# RHTO_07593 (Uncharacterized protein), Rhodotorula toruloides

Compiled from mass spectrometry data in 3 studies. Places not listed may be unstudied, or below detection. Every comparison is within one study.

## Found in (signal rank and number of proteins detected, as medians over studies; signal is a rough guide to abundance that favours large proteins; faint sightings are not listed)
• cultured cells — rank 750 of 2400 (2 studies, 140 to 1400)

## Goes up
• xylose vs glucose as sole carbon source [Rhodotorula toruloides CBS 14 cells grown in batch bioreactor cultures under nitrogen limitation]: 2.4x (n=3)
• 120 h stationary phase vs 48 h exponential phase [Rhodotorula toruloides cells grown on xylose in batch bioreactors]: 3.9x (n=3)
• 168 h late stationary phase vs 48 h exponential phase [Rhodotorula toruloides cells grown on xylose in batch bioreactors]: 4.2x (n=3)
• adapted strain with 20 mmol/L H2O2 (171 h) vs parental strain without H2O2 (168 h), both in late stationary phase [Rhodotorula toruloides cells grown on xylose in batch bioreactors]: 2.3x (n=3)

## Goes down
• xylose vs glucose as carbon source, exponential phase [Rhodotorula toruloides CCT 7815 cells grown in batch bioreactors in chemically defined mineral medium]: 9.1x (n=2)